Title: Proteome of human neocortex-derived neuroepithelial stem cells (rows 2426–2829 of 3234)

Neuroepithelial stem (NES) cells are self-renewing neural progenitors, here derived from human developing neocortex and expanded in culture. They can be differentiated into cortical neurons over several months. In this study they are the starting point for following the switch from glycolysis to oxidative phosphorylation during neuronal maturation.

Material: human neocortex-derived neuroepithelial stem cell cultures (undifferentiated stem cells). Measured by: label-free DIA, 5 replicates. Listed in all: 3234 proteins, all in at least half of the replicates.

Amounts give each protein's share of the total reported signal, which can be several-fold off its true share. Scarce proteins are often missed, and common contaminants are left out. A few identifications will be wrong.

MTMR6: 35 ppm; MCU: 35 ppm; DGLUCY: 35 ppm; HCCS: 35 ppm; SNX4: 35 ppm; RHOT2: 35 ppm; YME1L1: 34 ppm; AKR7L: 34 ppm; MRPS34: 34 ppm, found in 4 of 5; VAC14: 34 ppm; DNAJA3: 34 ppm; EDNRB: 34 ppm; ACSS2: 34 ppm; NCK1: 34 ppm; TPT1: 34 ppm, found in 3 of 5; SLC44A1: 34 ppm; NUCB2: 34 ppm; DHX57: 34 ppm.
ARHGEF12: 34 ppm; VPS45: 34 ppm; MCCC1: 34 ppm; RAB9A: 34 ppm; CIAO2B: 34 ppm, found in 4 of 5; INPPL1: 34 ppm; MRPS6: 34 ppm; NUDT16L1: 34 ppm; PPP2CA: 34 ppm; CRB2: 34 ppm; GFAP: 34 ppm; PCDHGC3: 33 ppm; RBPJ: 33 ppm; ALS2: 33 ppm; PI15: 33 ppm; PALM: 33 ppm; FADS1: 33 ppm; POLR1C: 33 ppm.
PALM2AKAP2: 33 ppm; LMCD1: 33 ppm; HABP4: 33 ppm; DBT: 33 ppm; SERPINB8: 33 ppm; RPA3: 33 ppm; CHTOP: 33 ppm; TMEM263: 33 ppm, found in 4 of 5; GAR1: 33 ppm; GSPT2: 33 ppm; ATP1B1: 33 ppm; NCDN: 33 ppm; HEXIM1: 33 ppm; DDX41: 33 ppm; NACC1: 33 ppm; VPS4A: 33 ppm; LIG3: 32 ppm; RBM26: 32 ppm.
RPA2: 32 ppm, found in 4 of 5; EXOSC1: 32 ppm; CYFIP2: 32 ppm; ATP6V1G1: 32 ppm; VPS13A: 32 ppm; KDM3B: 32 ppm; RAB1A: 32 ppm; VPS39: 32 ppm; CROCC: 32 ppm; SLC30A9: 32 ppm; MECP2: 32 ppm; PPM1B: 32 ppm; ATP2C1: 32 ppm; COG6: 32 ppm; LRBA: 32 ppm, found in 4 of 5; SRGAP2: 32 ppm; MTM1: 32 ppm, found in 4 of 5; MPRIP: 32 ppm.
ATP5PB: 32 ppm; ABRAXAS2: 32 ppm; VPS51: 32 ppm; RTL8C: 32 ppm; DOCK1: 32 ppm; SPARCL1: 32 ppm; SYNE2: 32 ppm; GNAL: 32 ppm; TMEM201: 31 ppm; PITPNA: 31 ppm; OSGEP: 31 ppm; LRRFIP1: 31 ppm; ALAD: 31 ppm; ACSF3: 31 ppm; CSNK1D: 31 ppm; HDGFL3: 31 ppm; AHCYL2: 31 ppm; RDH13: 31 ppm.
TBL1XR1: 31 ppm; RPTOR: 31 ppm; NME7: 31 ppm; GLT8D1: 31 ppm; STXBP3: 31 ppm; MRPL19: 31 ppm, found in 4 of 5; AS3MT: 31 ppm; PLGRKT: 31 ppm; EBNA1BP2: 31 ppm; TACO1: 31 ppm; SMARCA1: 31 ppm; PLEKHA7: 31 ppm; PRKAG2: 31 ppm; ALDOC: 31 ppm; ADD1: 31 ppm; NELFB: 30 ppm; FAM120B: 30 ppm; GDAP1: 30 ppm.
SNRPF: 30 ppm; GOLM1: 30 ppm; TRIM16L: 30 ppm; PITPNM1: 30 ppm; NUP214: 30 ppm; TIMM21: 30 ppm; TBC1D23: 30 ppm; PRPSAP1: 30 ppm; AKT1: 30 ppm; GNAQ: 30 ppm; MED17: 30 ppm; DDT: 30 ppm; Q6ZSR9 (Uncharacterized protein FLJ45252): 30 ppm; SETD3: 30 ppm; DCUN1D1: 30 ppm; PDXDC2P: 30 ppm; PDLIM2: 30 ppm; TM7SF2: 30 ppm.
BRIX1: 30 ppm; WDR41: 30 ppm; MAN2B2: 30 ppm; ACOX3: 29 ppm; AGPAT4: 29 ppm; MRPL3: 29 ppm; SMARCA4: 29 ppm; POLDIP2: 29 ppm; AAK1: 29 ppm; CDK2: 29 ppm; MRPL47: 29 ppm; DHRSX: 29 ppm; SNAP23: 29 ppm; SUPT5H: 29 ppm; NFIB: 29 ppm; EXOSC4: 29 ppm; CBR4: 29 ppm; MTOR: 29 ppm.
MRPS28: 29 ppm; FOCAD: 29 ppm; PCCA: 29 ppm; NUDCD1: 29 ppm; P4HTM: 29 ppm; SHPK: 29 ppm; VAMP3: 29 ppm; TMLHE: 29 ppm; WDR6: 29 ppm; DTNA: 29 ppm; ITGA6: 28 ppm; USP39: 28 ppm; DIDO1: 28 ppm; RNF20: 28 ppm; PLRG1: 28 ppm; SCAMP1: 28 ppm; CPQ: 28 ppm, found in 4 of 5; ATPAF2: 28 ppm.
KIF13B: 28 ppm; DHX36: 28 ppm; CWF19L1: 28 ppm; NFS1: 28 ppm; UBXN7: 28 ppm; STAM2: 28 ppm; CHMP2A: 28 ppm; GGA2: 28 ppm; MTCL2: 28 ppm, found in 4 of 5; CPOX: 28 ppm; NADK2: 28 ppm; GFM2: 28 ppm; FN3K: 27 ppm; NECAP2: 27 ppm; TBRG4: 27 ppm; NUP58: 27 ppm; CHERP: 27 ppm; ATP6V1D: 27 ppm.
HTRA2: 27 ppm; PI4K2A: 27 ppm; PTP4A2: 27 ppm; TEX2: 27 ppm; GLRX: 27 ppm; NRCAM: 27 ppm, found in 4 of 5; PTP4A1: 27 ppm; LCMT1: 27 ppm; CELSR1: 27 ppm; KIF5A: 27 ppm; RAB5B: 27 ppm; RPAP3: 27 ppm; GORASP2: 27 ppm; MICOS13: 27 ppm; DST: 27 ppm; MFGE8: 27 ppm, found in 4 of 5; THNSL1: 27 ppm; SCO2: 27 ppm.
PNPLA6: 27 ppm; CNPY4: 27 ppm; PPP2R5B: 27 ppm; TSNAX: 27 ppm; BIN1: 27 ppm, found in 4 of 5; PHKB: 27 ppm; ISCA2: 27 ppm; ASRGL1: 27 ppm; SPG11: 27 ppm; MPG: 26 ppm; GTF3C1: 26 ppm; SUN2: 26 ppm, found in 4 of 5; LUC7L: 26 ppm, found in 4 of 5; PCM1: 26 ppm; ACADS: 26 ppm; SPNS1: 26 ppm; KIAA2013: 26 ppm; CNTNAP1: 26 ppm.
TTC38: 26 ppm; EML3: 26 ppm; MBNL3: 26 ppm, found in 4 of 5; BCKDK: 26 ppm, found in 4 of 5; VPS26C: 25 ppm; SLC9A6: 25 ppm; MRPL13: 25 ppm; RRAS2: 25 ppm; TBC1D24: 25 ppm; STRN: 25 ppm; KANK2: 25 ppm; UFSP2: 25 ppm; METTL3: 25 ppm; RSF1: 25 ppm; DDX56: 25 ppm; WASHC5: 25 ppm; DNAAF5: 25 ppm; RAB34: 25 ppm.
VKORC1L1: 25 ppm; PNKP: 25 ppm; IKBKB: 25 ppm; MTX3: 25 ppm; CXADR: 25 ppm; DPYS: 25 ppm, found in 4 of 5; ELOVL1: 25 ppm; MIOS: 25 ppm; ATG7: 25 ppm; POLR2H: 25 ppm, found in 3 of 5; MAGED4: 25 ppm; MRPL46: 25 ppm; RPS6KA2: 25 ppm; MYO5A: 25 ppm; PIK3R4: 25 ppm; THOC2: 25 ppm; IPO8: 24 ppm, found in 3 of 5; ADNP: 24 ppm.
EMC3: 24 ppm; NAXD: 24 ppm; DHX38: 24 ppm; MRPS18A: 24 ppm; SIN3A: 24 ppm; LACTB: 24 ppm; ZDHHC20: 24 ppm; FAT1: 24 ppm; NBAS: 24 ppm; TMEM256: 24 ppm; SDSL: 24 ppm; SYMPK: 24 ppm; SIAE: 24 ppm; TUBGCP3: 24 ppm; NAGLU: 24 ppm; SMAP: 24 ppm, found in 3 of 5; MBOAT2: 24 ppm; MYO5C: 24 ppm.
TOM1: 24 ppm; CACNA2D1: 24 ppm; C17orf75: 23 ppm; RBM22: 23 ppm; SNF8: 23 ppm; CHCHD2P9: 23 ppm, found in 4 of 5; PTPMT1: 23 ppm; FASTKD5: 23 ppm, found in 4 of 5; MMAB: 23 ppm; CD9: 23 ppm; APLP2: 23 ppm; NT5DC1: 23 ppm; PNPLA8: 23 ppm; MYO18A: 23 ppm; ITM2C: 23 ppm; MAGOH: 23 ppm; ATP6AP2: 23 ppm; EPPK1: 23 ppm.
USP24: 23 ppm; GPM6A: 23 ppm; DIS3L2: 23 ppm; DNAJB2: 23 ppm; ASCC1: 23 ppm; EIF5A2: 23 ppm; SMARCE1: 23 ppm; PEX19: 23 ppm; HSD17B11: 23 ppm; BAG3: 23 ppm; MARCHF5: 23 ppm; RRAS: 23 ppm, found in 3 of 5; PEF1: 22 ppm; ARHGAP35: 22 ppm; GSTT1: 22 ppm; MRPS7: 22 ppm; VPS35L: 22 ppm; VAMP7: 22 ppm.
HSPA14: 22 ppm; ARMH3: 22 ppm; FAHD1: 22 ppm; GLDC: 22 ppm; VAV2: 22 ppm; THBS1: 22 ppm; TP53RK: 22 ppm; CAMK1: 22 ppm; PPP1R21: 22 ppm; INPP5A: 22 ppm; SPG21: 22 ppm; LIN7C: 22 ppm; SEC24B: 22 ppm; NEDD1: 22 ppm; RANBP9: 22 ppm; MON2: 22 ppm; SLC12A6: 22 ppm; MRPS35: 22 ppm.
CYBRD1: 22 ppm; HECTD3: 22 ppm; NHP2: 22 ppm; TARS2: 22 ppm; ARMCX1: 21 ppm; LEMD3: 21 ppm; SMAP1: 21 ppm, found in 4 of 5; CDKN2AIP: 21 ppm; CADM1: 21 ppm; ATP1A2: 21 ppm; ARAF: 21 ppm; POLR2E: 21 ppm; RAP2A: 21 ppm, found in 3 of 5; B3GLCT: 21 ppm; WDR7: 21 ppm; KRAS: 21 ppm, found in 4 of 5; NDUFA6: 21 ppm, found in 3 of 5; ATRN: 21 ppm.
VARS2: 21 ppm; GSTZ1: 21 ppm; XRCC4: 21 ppm; RTRAF: 21 ppm; ARMCX2: 21 ppm; VPS41: 21 ppm; RPS6KA3: 20 ppm; MRPL53: 20 ppm; SPR: 20 ppm; PLCD3: 20 ppm; SURF6: 20 ppm; PPP3CC: 20 ppm; SLC44A2: 20 ppm; PTPRM: 20 ppm, found in 4 of 5; HEATR1: 20 ppm; FDX1: 20 ppm; PACS1: 20 ppm; NR2C2AP: 20 ppm.
Mgu: 20 ppm; ARHGAP12: 20 ppm; COG7: 20 ppm; HS1BP3: 20 ppm; SMARCA2: 20 ppm; TKFC: 20 ppm; IDS: 20 ppm, found in 3 of 5; MCTS2: 20 ppm; PAF1: 20 ppm; PAK1: 20 ppm; ATP1B2: 20 ppm; PYCR3: 20 ppm, found in 4 of 5; PTPRA: 20 ppm; RNF40: 19 ppm; RAI14: 19 ppm; TMTC3: 19 ppm; MAPK9: 19 ppm; UBE3C: 19 ppm.
DYNLRB1: 19 ppm, found in 4 of 5; TIMM13: 19 ppm, found in 4 of 5; PDGFRB: 19 ppm; GIT1: 19 ppm, found in 4 of 5; DTX3: 19 ppm; GABPA: 19 ppm, found in 4 of 5; SQOR: 19 ppm, found in 4 of 5; ACTR1B: 19 ppm, found in 4 of 5; TMEM65: 19 ppm; PNPO: 19 ppm; PIP4P2: 19 ppm; RAC3: 19 ppm; PTPRS: 19 ppm; RAC2: 19 ppm, found in 4 of 5; CRYL1: 19 ppm; SERINC1: 19 ppm; PURA: 19 ppm; CERT1: 18 ppm.
FAM169A: 18 ppm; APPL2: 18 ppm; RANBP6: 18 ppm; OGDHL: 18 ppm, found in 4 of 5; NME4: 18 ppm, found in 4 of 5; SEH1L: 18 ppm; RB1: 18 ppm, found in 4 of 5; MDC1: 18 ppm.